Title: Rattus norvegicus Etl4, Enhancer trap locus 4

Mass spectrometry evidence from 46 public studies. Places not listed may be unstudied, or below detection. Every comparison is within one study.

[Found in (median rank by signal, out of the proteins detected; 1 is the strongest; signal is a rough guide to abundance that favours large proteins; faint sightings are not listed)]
Sertoli cells | no. 180 of 4400 (1 study)
visual cortex | no. 130 of 1900 (1 study)
medial prefrontal cortex | no. 530 of 4500 (1 study)
neurointermediate lobe of pituitary | no. 970 of 7400 (2 studies, 780 to 1200)
frontal cortex | no. 990 of 5800 (2 studies, 550 to 1400)
primitive heart tube | no. 1400 of 7100 (1 study)
neocortex | no. 980 of 3300 (1 study)
INS-1 cells | no. 1400 of 5000 (1 study)
hippocampus | no. 1400 of 4400 (7 studies, 770 to 2300)
spinal cord | no. 1700 of 6700 (2 studies, 1600 to 1800)
brain | no. 1400 of 3900 (3 studies, 1400 to 2000)
cerebral cortex | no. 1500 of 3900 (1 study)
heart | no. 1600 of 4500 (6 studies, 510 to 2400)
medial amygdala | no. 1700 of 4500 (1 study)
submandibular gland | no. 1800 of 4700 (1 study)
heart primordium | no. 2200 of 7200 (1 study)
heart left ventricle | no. 1700 of 3400 (3 studies, 1200 to 2500)
right ventricle | no. 2200 of 5300 (1 study)
nucleus accumbens | no. 2300 of 5900 (2 studies, 1100 to 3500)
left ventricle | no. 2300 of 5400 (1 study)
lung | no. 2900 of 7600 (2 studies, 2800 to 3000)
liver | no. 2100 of 3900 (4 studies, 550 to 2800)
glomerulus | no. 2700 of 6200 (1 study)
right atrium | no. 2700 of 5700 (1 study)
cerebellar white matter | no. 2600 of 4900 (1 study)
left atrium | no. 2800 of 5600 (1 study)
kidney tubules | no. 2900 of 5900 (1 study)
cardiomyocytes | no. 2800 of 5500 (1 study)
kidney | no. 3400 of 7300 (3 studies, 1600 to 3600)
trigeminal ganglion | no. 2800 of 4800 (1 study)
spermatocytes | no. 2700 of 4300 (1 study)
INS-1E cells | no. 4100 of 10000 (1 study)
cerebellum molecular layer | no. 3000 of 5100 (1 study)

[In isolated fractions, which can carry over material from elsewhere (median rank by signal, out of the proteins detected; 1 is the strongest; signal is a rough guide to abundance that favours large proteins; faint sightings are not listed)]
frontal cortex, synaptosomes | no. 380 of 6700 (1 study)
INS-1E cells, nucleus | no. 1700 of 9300 (1 study)

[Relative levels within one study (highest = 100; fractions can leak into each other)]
fractions of INS-1E cells: nucleus 100, cytoplasm 35, whole 24, membranes 11

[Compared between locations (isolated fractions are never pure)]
Rattus norvegicus INS-1E cells | membrane fraction vs total lysate | 2.6-fold lower (n=3)
Rattus norvegicus INS-1E cells | nucleus vs total lysate | 4-fold higher (n=3)
heart tissue of rats | right atrium vs right ventricle | 1.7-fold lower (n=3)

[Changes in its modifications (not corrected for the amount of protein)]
S377 phosphorylation (M0R5H1): kidney of Wistar rats | cyclosporine A (3 days) vs saline vehicle | 1.6-fold higher (n=4)
S377 phosphorylation (M0R5H1): differentiated rat L6 myotubes | DNP vs untreated | 2.1-fold lower (n=4)
S377 phosphorylation (M0R5H1): differentiated rat L6 myotubes | aripiprazole vs untreated | 2.2-fold lower (n=4)
S379 phosphorylation (M0R5H1): kidney of Wistar rats | cyclosporine A (3 days) vs saline vehicle | 1.6-fold higher (n=4)